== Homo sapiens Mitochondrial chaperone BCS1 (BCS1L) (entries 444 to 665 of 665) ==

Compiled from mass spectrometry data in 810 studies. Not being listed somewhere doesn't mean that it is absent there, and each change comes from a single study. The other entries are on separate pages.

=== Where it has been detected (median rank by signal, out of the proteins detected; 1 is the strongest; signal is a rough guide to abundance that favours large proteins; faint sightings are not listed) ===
* fibroblasts (Homo sapiens with Human betaherpesvirus 5) — no. 4000 of 6900 (1 study)
* EGI-1 cells — no. 3700 of 5800 (1 study)
* lung tumor — no. 4000 of 6800 (2 studies, 3800 to 4100)
* bone marrow mesenchymal stromal cells — no. 3700 of 5800 (1 study)
* KG-1a cells — no. 3700 of 6000 (1 study)
* LNCaP AI cells — no. 4000 of 6700 (1 study)
* naive T cells — no. 3600 of 5400 (1 study)
* trophectoderm-like cells — no. 4600 of 8600 (1 study)
* induced pluripotent stem cells — no. 4300 of 7800 (11 studies, middle half 4200 to 4800)
* ME-1 cells — no. 3700 of 5800 (1 study)
* SD-1 cells — no. 3700 of 5700 (1 study)
* DU145 cells — no. 3900 of 6200 (2 studies, 3600 to 4100)
* A-498 cells — no. 4300 of 7400 (1 study)
* microglia — no. 4200 of 7200 (1 study)
* AGS cells — no. 4000 of 6500 (2 studies, 3500 to 4600)
* LPS141 cells — no. 4600 of 8200 (1 study)
* MM6 cells — no. 3900 of 5900 (1 study)
* OCI-AML5 cells — no. 3900 of 5900 (1 study)
* embryoid bodies — no. 4300 of 7200 (1 study)
* KM12L4a cells — no. 3800 of 5600 (1 study)
* JJN-3 cells — no. 4700 of 8400 (1 study)
* RS4;11 cells — no. 4000 of 5800 (1 study)
* hTERT RPE-1 cells — no. 4600 of 7800 (2 studies, 3200 to 5900)
* colon cancer cells — no. 4100 of 6100 (1 study)
* iPSC-derived cardiac cells — no. 4300 of 6800 (1 study)
* LM2 cells — no. 4500 of 7400 (1 study)
* 1BR3-hTERT cells — no. 4500 of 7400 (1 study)
* OCI-AML3 cells — no. 4100 of 6000 (1 study)
* RC-K8 cells — no. 4700 of 7800 (1 study)
* bone marrow mesenchymal stem cells — no. 4400 of 7100 (1 study)
* Kasumi-1 cells — no. 4100 of 5900 (1 study)
* renal proximal tubular epithelial cells — no. 4600 of 7500 (1 study)
* VL-17A cells — no. 4200 of 6100 (1 study)
* ARPE-19 cells — no. 5000 of 8300 (1 study)
* iPSC-derived astrocytes (Homo sapiens with JC polyomavirus) — no. 4800 of 7600 (1 study)
* SEM cells — no. 5000 of 8100 (1 study)
* mesangial cells — no. 4600 of 6800 (1 study)
* cancer cell lines — no. 4600 of 6900 (2 studies, 4200 to 5100)
* urothelial cells (Homo sapiens with BK polyomavirus) — no. 4800 of 7500 (1 study)
* articular chondrocytes — no. 4700 of 7200 (1 study)
* osteosarcoma cells — no. 4700 of 7100 (1 study)
* renal proximal tubular epithelial cells (Homo sapiens with BK polyomavirus) — no. 4900 of 7500 (1 study)
* LP-1 cells — no. 5200 of 8100 (1 study)
* MFM223 and MDA-MB-231 cells — no. 4800 of 6900 (1 study)
* breast — no. 5000 of 7300 (1 study)
* embryonic stem cells — no. 5300 of 8100 (4 studies, 3300 to 6100)
* urothelial cells — no. 5100 of 7500 (1 study)
* T-ALL cells — no. 5200 of 7500 (1 study)
* Flp-In 293 cells — no. 5200 of 7700 (1 study)
* OPM-2 cells — no. 5500 of 8100 (1 study)
* OCI-Ly1 cells — no. 5500 of 7900 (1 study)
* KCNR cells — no. 5900 of 8700 (1 study)

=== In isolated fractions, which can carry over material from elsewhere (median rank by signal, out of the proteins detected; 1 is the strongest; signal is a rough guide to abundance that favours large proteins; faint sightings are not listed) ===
* lung adenocarcinoma cell lines, membranes — no. 180 of 2200 (1 study)
* K562 cells, mitochondria — no. 250 of 3100 (1 study)
* SK-N-BE(2)-C cells, plasma membrane — no. 360 of 4900 (1 study)
* U2OS cells, mitochondrial membranes — no. 370 of 3600 (1 study)
* umbilical vein endothelial cells, mitochondria — no. 330 of 2900 (1 study)
* SK-N-AS cells, plasma membrane — no. 440 of 4400 (1 study)
* U2OS cells, mitochondria-enriched membranes — no. 420 of 3900 (1 study)
* retina, RIPA buffer extract — no. 580 of 4600 (1 study)
* HEK293T cells, mitochondria — no. 490 of 2800 (3 studies, 210 to 610)
* retina, lysis buffer extract — no. 700 of 4400 (1 study)
* retinal pigment epithelium, mitochondria-enriched fraction — no. 730 of 4100 (1 study)
* SH-SY5Y cells, mitochondria — no. 680 of 3000 (1 study)
* HEK293T cells, REEP5-positive ER membrane vesicles — no. 760 of 3700 (1 study)
* U2OS cells, mitochondria — no. 580 of 2100 (1 study)
* HAP1 cells, mitochondria — no. 660 of 2700 (1 study)
* fibroblasts, mitochondria-enriched membranes — no. 710 of 3100 (1 study)
* HEK293 cells, mitochondria — no. 790 of 3400 (5 studies, 130 to 1300)
* BV-173 cells, cell surface — no. 700 of 2500 (1 study)
* HCT116 cells, mitochondria — no. 820 of 2700 (1 study)
* NCI-H358 cells in decellularized lung scaffold, extracellular matrix extract (Homo sapiens with Rattus norvegicus) — no. 870 of 3000 (1 study)
* K562 cells, lysosomes — no. 1000 of 3700 (1 study)
* HEK293F cells, microsomes — no. 1000 of 3500 (1 study)
* liver, low-speed pellet — no. 1000 of 3600 (1 study)
* glioblastoma cells, mitochondria-associated membranes — no. 1600 of 7500 (1 study)
* cerebral cortex, synaptoneurosomes — no. 1400 of 5400 (1 study)
* spinal cord, synaptoneurosomes — no. 1400 of 5500 (1 study)
* PC-3 cells, membranes — no. 1300 of 4600 (1 study)
* angular gyrus, sarkosyl-insoluble fraction — no. 1700 of 7500 (1 study)
* cerebral cortex, microvessels — no. 1600 of 6100 (1 study)
* IMR-90 cells, insoluble fraction — no. 1800 of 7300 (1 study)
* LAPC-4 cells, extracellular vesicles — no. 1700 of 5600 (1 study)

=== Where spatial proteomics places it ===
* mitochondrion — U2OS cells, NCI-H1568 cells, NCI-H1975 cells, NCI-H2009 cells, NCI-H727 cells, Flp-In 293 cells, MRC-5 cells, fibroblasts, HFFF2 cells, HEK293 cells, THP-1 cells, iNeurons, CFBE41o- cells, A549 cells

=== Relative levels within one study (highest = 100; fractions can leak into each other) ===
* pleura cancer cell lines 100, thyroid cancer cells 79, biliary tract cancer cell lines 73, autonomic ganglia cancer cell lines 63, down to urinary tract cancer cells 35
* SK-BR-3 cells 100, HCC1569 cells 80, HCC70 cells 76, LCC2 cells 71, down to HCC1937 cells 46
* hepatocytes 100, liver sinusoidal endothelial cells 26, hepatic stellate cells 17, Kupffer cells 12
* RKO cells 100, HT-29 cells 35, induced pluripotent stem cells 30
* HL-60 cells 100, EOL-1 cells 57, PLB-985 cells 54, SKM-1 cells 52, down to PL-21 cells 24
* RPMI-7951 cells 100, SK-MEL-3 cells 77, SH-4 cells 73, SK-MEL-1 cells 66, down to G-361 cells 48
* TANOUE cells 100, MN-60 cells 84, 697 cells 83, COG-LL-356h cells 77, down to P12-ICHIKAWA cells 38
* SU.86.86 cells 100, TT cells 94, COR-L24 cells 55, KYSE-270 cells 39
* HUVEC 100, iPSC-derived endothelial cells 81, induced pluripotent stem cells 27
* HLF cells 100, HuH-1 cells 92, HepG2 cells 89, HLE cells 61, down to PLC/PRF/5 cells 19
* NCI-H2030 cells 100, K562 cells 93, NCI-H1975 cells 90, MCF7 cells 79, down to A431 cells 26
* MIA PaCa-2 cells 100, HPAC cells 70, AsPC-1 cells 68, SW1990 cells 47, down to PANC-1 cells 27
* HLF cells 100, HuH-1 cells 93, HepG2 cells 89, HLE cells 61, down to PLC/PRF/5 cells 19
* astrocytes 100, GIN8 cells 59, GIN28 cells 48, GIN31 cells 29
* astrocytes membranes 100, GIN8 cells membranes 57, GIN28 cells membranes 38, GIN31 cells membranes 31
* KURAMOCHI cells 100, IGROV1 cells 91, CaOV3 cells 90, ES-2 cells 76, down to NIH:OVCAR-3 cells 40
* fractions of HEK293T cells: REEP5-positive ER membrane vesicles 100, whole 54, microsomes 33
* fractions of MDA-MB-231 cells: motile vesicles 100, blebbisomes 58, large extracellular vesicles 50, small extracellular vesicles 1

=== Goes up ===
* adipogenic differentiation (14 days) vs undifferentiated — human bone marrow-derived mesenchymal stromal cells expanded in culture — 4.6x (n=5)
* day 120 vs day 0 of differentiation — human cerebral organoids derived from stem cells — 1.4x (n=4)
* cortical organoids (IDMA medium) vs undifferentiated iPSCs — 10-week cortical organoids differentiated from human induced pluripotent stem cells vs human induced pluripotent stem cells (UCLiOO017-A-1 line) — 4.2x (n=3)
* cortical organoids (BrainPhys medium) vs undifferentiated iPSCs — 10-week cortical organoids differentiated from human induced pluripotent stem cells vs human induced pluripotent stem cells (UCLiOO017-A-1 line) — 8.5x (n=3)
* conversion into adipocyte-like cells vs non-converted fibroblasts — normal human dermal fibroblasts cultured in vitro — 7.7x (n=6)
* 30 days of differentiation vs undifferentiated stem cells — human neocortex-derived neuroepithelial stem cell cultures — 2.3x (n=3)
* 60 days of differentiation vs undifferentiated stem cells — human neocortex-derived neuroepithelial stem cell cultures — 3.5x (n=3)
* 90 days of differentiation vs undifferentiated stem cells — human neocortex-derived neuroepithelial stem cell cultures — 3.7x (n=3)
* 120 days of differentiation vs undifferentiated stem cells — human neocortex-derived neuroepithelial stem cell cultures — 4.2x (n=2)
* rosiglitazone vs solvent control — adipocytes differentiated in culture from stromal vascular fraction cells of human subcutaneous adipose tissue — 2.6x (n=7)
* STIL vs FOXJ1-negative epithelium — laser-microdissected epithelial cells from human fallopian tube lesions and high-grade serous carcinoma — 1.8x (n=8)
* p53 signature vs FOXJ1-negative epithelium — laser-microdissected epithelial cells from human fallopian tube lesions and high-grade serous carcinoma — 1.7x (n=5)
* invasive carcinoma vs FOXJ1-negative epithelium — laser-microdissected epithelial cells from human fallopian tube lesions and high-grade serous carcinoma — 1.6x (n=6)
* hypoxia (1% O2, 1 week) vs normoxia (21% O2) — human HEK293 wild-type cells — 2.3x (n=3)
* testosterone, follistatin and myokine cocktail combined vs untreated — human embryonic stem cell-derived skeletal muscle myotubes (GENEA016 line) differentiated in culture — 1.9x (n=3)
* follistatin vs untreated — human embryonic stem cell-derived skeletal muscle myotubes (GENEA016 line) differentiated in culture — 2x (n=3)
* venetoclax-azacitidine resistant subline vs parental — human HL-60 acute myeloid leukemia cells — 1.8x (n=4)
* narciclasine (24 h) vs DMSO — human HMC3 microglial cells — 1.6x (n=3)
* Torin2 (24 h) vs DMSO — human HMC3 microglial cells — 1.5x (n=3)
* Inflachromene (5 days) vs untreated — proliferative early-passage human IMR90 lung fibroblasts — 1.5x (n=3)
* Ngn2-induced neurons (18 days) vs hiPSCs — human hiPSC-derived Ngn2-induced neurons vs human hiPSCs — 6.1x (n=2)
* day 2 vs day 0 of neuronal differentiation — H9 human embryonic stem cells differentiating into induced neurons by NGN2 induction — 1.5x (n=2)
* day 4 vs day 0 of neuronal differentiation — H9 human embryonic stem cells differentiating into induced neurons by NGN2 induction — 2x (n=2)
* day 6 vs day 0 of neuronal differentiation — H9 human embryonic stem cells differentiating into induced neurons by NGN2 induction — 2.4x (n=2)
* day 8 vs day 0 of neuronal differentiation — H9 human embryonic stem cells differentiating into induced neurons by NGN2 induction — 2.9x (n=2); this study has 2 more such comparisons
* 9 days of differentiation vs undifferentiated iPSCs — human iPSC-derived NGN2-induced glial-free excitatory neurons (igNeurons) differentiated from iPSCs — 18x (n=3)
* day 40 neurons vs undifferentiated iPSCs — human iPSC-derived NGN2-induced glial-free excitatory neurons (igNeurons) differentiated from iPSCs — 27x (n=3)
* day 7 of neuronal induction vs undifferentiated iPSCs — human iPSC-derived cells carrying doxycycline-inducible NGN2, cultured feeder-free — 2.9x (n=3)
* day 14 of neuronal induction vs undifferentiated iPSCs — human iPSC-derived cells carrying doxycycline-inducible NGN2, cultured feeder-free — 3.1x (n=3)
* day 60 vs day 5 of maturation, wild type — human iPSC-derived cardiomyocytes — 5x (n=3)
* day 60 vs day 5 of maturation, cTnC D65A mutant — human iPSC-derived cardiomyocytes — 4.4x (n=3)
* iPSC-derived endothelial cells (day 21) vs undifferentiated iPSCs — human iPSC-derived endothelial cells vs human induced pluripotent stem cells — 3x (n=3)
* day 17 of differentiation vs day 0 — human induced pluripotent stem cells differentiated into keratinocytes in culture — 1.7x (n=5)
* day 3 of neuronal differentiation vs undifferentiated iPSCs — human KOLF2.1J iPSCs differentiated into neurons in culture — 1.9x (n=5)
* day 7 of neuronal differentiation vs undifferentiated iPSCs — human KOLF2.1J iPSCs differentiated into neurons in culture — 4.4x (n=5)
* day 10 of neuronal differentiation vs undifferentiated iPSCs — human KOLF2.1J iPSCs differentiated into neurons in culture — 4.3x (n=5)
* day 14 of neuronal differentiation vs undifferentiated iPSCs — human KOLF2.1J iPSCs differentiated into neurons in culture — 4.8x (n=5); this study has 2 more such comparisons
* day 13 of differentiation vs day 0 iPSCs — human Ff-I01 iPSCs differentiated into hepatocyte-like cells in 2D culture — 1.6x (n=3)
* day 17 of differentiation vs day 0 iPSCs — human Ff-I01 iPSCs differentiated into hepatocyte-like cells in 2D culture — 2.1x (n=2)
* imatinib-resistant ImR vs parental K562, both drug-free — human K562 chronic myeloid leukemia cells and their imatinib-resistant derivative ImR — 1.4x (n=4)
* differentiation day 4 (96 h) vs proliferating myoblasts (day -1) — immortalized human KM155C25 skeletal muscle satellite cells — 1.5x (n=3)
* palbociclib (7 days) vs DMSO, serum-free medium for the last 24 h — human MDA-MB-231 breast cancer cells — 1.3x (n=3)
* day 59 duct-like organoids vs day 13 pancreatic progenitors — pancreatic cells differentiated in vitro from human embryonic stem cell line HUES8 — 1.4x (n=3)
* 5 uM brequinar (7 days) vs DMSO — human PaTu-8902 pancreatic cancer cells — 1.5x (n=3)
* ZNF217 knockout vs wild type — human RC-K8 lymphoma cell clones — 1.8x (n=4)
* day 18 vs day 0 of neuronal induction, 2D culture — human ReNcell neural stem cells differentiated into neurons — 1.5x (n=2)
* day 8 vs day 0 of neuronal induction, 3D culture — human ReNcell neural stem cells differentiated into neurons — 1.6x (n=2)
* day 18 vs day 0 of neuronal induction, 3D culture — human ReNcell neural stem cells differentiated into neurons — 1.9x (n=2)
* 10 µM TBBPA vs DMSO (8 days) — in vitro differentiated human SGBS adipocytes — 1.6x (n=4)
* long-term endurance training vs untrained, in men — vastus lateralis skeletal muscle of adult men — 1.3x (n=9)
* CDS2 knockout vs control sgRNA — human SK-MEL-2 melanoma cells — 1.6x (n=4)
* FB23-2 (8 µM, 24 h) vs DMSO — patient-derived SU-DIPGXIII diffuse midline glioma cells — quantified only in FB23-2 (n=3)
* oxaliplatin vs untreated, both with OGT knockdown — human SW620 colorectal cancer cells — 2.1x (n=3)
* chronic vs acute stimulation at day 6 — in vitro stimulated primary human T cells — 2.1x (n=3)
* MVA infection (12 h) vs mock-infected (12 h) — PMA-differentiated human THP-1 macrophages — 1.7x (n=2)
* MVA infection with cytosine arabinoside (12 h) vs mock-infected (12 h) — PMA-differentiated human THP-1 macrophages — 1.6x (n=2)
* heat-inactivated MVA (12 h) vs mock-infected (12 h) — PMA-differentiated human THP-1 macrophages — 1.3x (n=2)
* PMA-differentiated M0 macrophages vs undifferentiated THP-1 monocytes — PMA-differentiated human THP-1 macrophages vs human THP-1 cells — 1.7x (n=3)
* temozolomide for 6 days vs untreated — human U251 glioblastoma cells under continuous temozolomide treatment — 1.6x (n=5)
* TBXT-inhibiting DARPin D4 vs control DARPin E3_5, both with non-targeting sgRNA — human UM-Chor1 chordoma cells expressing Cas9 — 1.5x (n=3)
* TA shRNA knockdown vs wild type (10 days) — human WaGa Merkel cell carcinoma cells — 1.5x (n=3)

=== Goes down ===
* 22Rv1 prostate cancer cells vs benign RWPE-1 cells, both in MEM — human 22Rv1 prostate cancer cells vs human RWPE-1 benign prostate epithelial cells — 1.7x (n=3)
* TYW2 knockout vs wild type — human A375 melanoma cells — 1.5x (n=6)
* BRAF-inhibitor-resistant A375R vs parental A375, both DMSO-treated — BRAF-inhibitor-resistant human A375R melanoma cells selected with PLX4032 vs human A375 melanoma cells — 1.5x (n=4)
* EBV infection (4 days) vs uninfected — primary B cells isolated from human peripheral blood and cultured — 1.5x (n=3)
* EBV infection (7 days) vs uninfected — primary B cells isolated from human peripheral blood and cultured — 1.7x (n=3)
* EBV infection (14 days) vs uninfected — primary B cells isolated from human peripheral blood and cultured — 1.6x (n=3)
* triple-negative breast tumor vs matched adjacent non-tumor tissue — surgically resected breast tissue from patients with triple-negative breast cancer — 1.6x (n=9)
* BT-549 triple-negative breast cancer cells vs non-tumorigenic MCF-10A cells — human BT-549 breast cancer cells vs human MCF-10A breast epithelial cells — 4.9x (n=9)
* colorectal cancer vs adenoma — colorectal carcinoma tissue vs colorectal adenoma tissue — 1.6x (n=30)
* CSC-enriched spheroids in serum-free 3D culture vs adherent parental cells in serum-containing medium — human HCT116 colorectal cancer cells — 4.5x (n=3)
* 25 µM mitragynine (24 h) vs DMSO vehicle — human HT-29 colorectal adenocarcinoma cells — 2.6x (n=5)
* 50 µM mitragynine (24 h) vs DMSO vehicle — human HT-29 colorectal adenocarcinoma cells — 2.2x (n=5)
* iPSC 201B7 vs parental dermal fibroblasts — human induced pluripotent stem cells 201B7 vs human dermal fibroblasts HDF1388 in culture — 1.5x (n=3)
* apical-out suspension culture vs Matrigel culture, both in differentiation medium for 6 days — human jejunal enteroids derived from adult stem cells — 1.6x (n=4)
* chronic BRAF-inhibitor resistant vs parental, both DMSO-treated — human K029A melanoma cells — 1.5x (n=3)
* HSP90beta knockout vs empty vector — human K562 cells — 2.2x (n=5)
* MYLIP knockdown vs non-targeting control — lysosomes isolated by Lyso-IP from human K562 CRISPRi cells (total lysosomal extract) — 1.4x (n=3)
* TGF-β1 (10 days) vs untreated — human MCF10A cells — 1.3x (n=2)
* FGF2 (24 h) vs control — human MCF-7 breast cancer cells — 1.5x (n=3)
* MDA-MB-231 triple-negative breast cancer cells vs non-tumorigenic MCF-10A cells — human MDA-MB-231 breast cancer cells vs human MCF-10A breast epithelial cells — 10x (n=9)
* TA shRNA knockdown vs wild type (10 days) — human MKL-1 Merkel cell carcinoma cells — 1.7x (n=3)
* DOT1L inhibitor plus EZH2 inhibitor vs DMSO — human OCI-Ly8 diffuse large B cell lymphoma cells — 1.6x (n=4)
* pancreatic ductal adenocarcinoma vs normal — formalin-fixed paraffin-embedded pancreas tissue from people — 1.6x (n=9)
* JWJ-01-306 (5 days) vs DMSO — human pancreatic ductal adenocarcinoma cells — 1.5x (n=3)
* PC3 prostate cancer cells vs benign RWPE-1 cells, both in MEM — human PC3 prostate cancer cells vs human RWPE-1 benign prostate epithelial cells — 2.8x (n=3)
* STAU1 knockdown vs control — human RD embryonal rhabdomyosarcoma cells — 1.5x (n=3)
* palbociclib alone (enlarged) vs palbociclib plus Torin1 for 6 days — human RPE1 cells arrested in G1 with palbociclib — 1.6x (n=3)
* 500 nM decitabine vs untreated — human SKOV3-IP1 ovarian cancer cells — quantified only in control (n=3)
* MZ1-resistant vs parental — human SUM159 breast cancer cells — 2.6x (n=4)
* H2O2 (5 min) vs untreated — chromatin fraction of human U2OS cells — 1.6x (n=4)
* H2O2 (60 min) vs untreated — chromatin fraction of human U2OS cells — 1.8x (n=4)

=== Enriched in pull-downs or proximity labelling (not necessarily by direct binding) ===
* ARID1A antibody pull-down vs IgG control — anti-ARID1A co-immunoprecipitations from human HBLAK urothelial cells — quantified only in ARID1A IP (n=3)
* MTS-APEX2 labelling pull-down vs negative control — streptavidin pull-downs of biotin-labelled proteins from human HEK293 cells expressing mitochondrial matrix-targeted APEX2 — 280x (n=3)
* APEX2-lamin A fusion vs free APEX2 — streptavidin pull-downs of biotinylated proteins from live human HEK293T cells expressing APEX2 constructs — 2x (n=4)
* AFG3L2-His pull-down vs cells without His-tagged bait — anti-His pull-downs from human HEK293T Flp-In T-REx cells after DSP cross-linking and digitonin lysis — 2.9x (n=4)
* AFG3L2 E408Q-His pull-down vs cells without His-tagged bait — anti-His pull-downs from human HEK293T Flp-In T-REx cells after DSP cross-linking and digitonin lysis — 2.3x (n=4)
* mEGFP-SEC22B pull-down vs mEGFP alone pull-down — GFP-Trap pull-downs from lentivirally transduced human HUVECs — 23x (n=3)
* ARID1A antibody pull-down vs IgG control — anti-ARID1A co-immunoprecipitations from human UROtsa urothelial cells — 1500x (n=3)

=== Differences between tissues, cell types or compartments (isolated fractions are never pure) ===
* density fraction 4 (endo-lysosomal-enriched EVs) vs fraction 1 (plasma membrane-enriched EVs) — extracellular vesicles isolated by density gradient from postmortem brain tissue of individuals with Alzheimer's disease — 2.2x lower (n=8)
* density fraction 7 (mitochondria-enriched EVs) vs fraction 4 (endo-lysosomal-enriched EVs) — extracellular vesicles isolated by density gradient from postmortem brain tissue of individuals with Alzheimer's disease — 4.8x higher (n=8)
* density fraction 8 vs fraction 1 — extracellular vesicles isolated by density gradient from postmortem brain tissue of individuals with Alzheimer's disease — 4x higher (n=5)
* membrane/organelle fraction vs cytosol, resting cells — Homo sapiens CD4+ T cells — 5.5x higher (n=3)
* isolated cerebral vessels vs bulk cortical tissue — cortical brain tissue of healthy adult humans — 3.3x higher (n=4)
* foreskin fibroblasts vs H9 embryonic stem cells — Homo sapiens — 1.6x higher (n=3)
* foreskin fibroblasts vs HS980 embryonic stem cells — Homo sapiens — 1.7x higher (n=3)
* microsomes vs cell lysate — human HEK293T cells expressing cleavable epitope-tagged REEP5 — 1.7x lower (n=3)
* hepatic stellate cells vs hepatocytes — Homo sapiens — 5.5x lower (n=3)
* HepG2 cells vs PH5CH hepatocytes — Homo sapiens — 1.8x higher (n=3)
* HUVECs vs iPSCs — Homo sapiens — 3.7x higher (n=3)
* hiPS cells vs HEK293 cells, both carrying inducible KRAB-dCas9 — Homo sapiens — 9.9x lower (n=3)
* KURAMOCHI vs NIHOVCAR3 cells — Homo sapiens — 2.3x higher (n=6)
* liver sinusoidal endothelial cells vs hepatocytes — Homo sapiens — 3.8x lower (n=3)
* MoVes vs small EVs — extracellular vesicles from human MDA-MB-231 breast cancer cells — 200x higher (n=3)
* hSYN1::dTomato+ neurons vs SOX2::EGFP+ progenitors at day 60 — Homo sapiens — 1.6x higher (n=3)
* RKO cells vs iPSCs — Homo sapiens — 3.3x higher (n=3)
* whole adipose tissue vs stromal vascular fraction — Homo sapiens — 1.5x lower (n=7)

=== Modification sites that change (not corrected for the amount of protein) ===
* Y181 phosphorylation (Q9Y276): 10% serum (10 min) vs untreated — human cardiac myocytes (HCM) in culture — 1.9x lower (n=4)
* Y181 phosphorylation (Q9Y276): osimertinib-resistant AZR3 vs sensitive parental, both DMSO-treated — human H1975 lung adenocarcinoma cells — 2.1x lower (n=3)
* Y181 phosphorylation (Q9Y276): 10% serum (10 min) vs untreated — human ML-1 cells — 1.8x lower (n=4)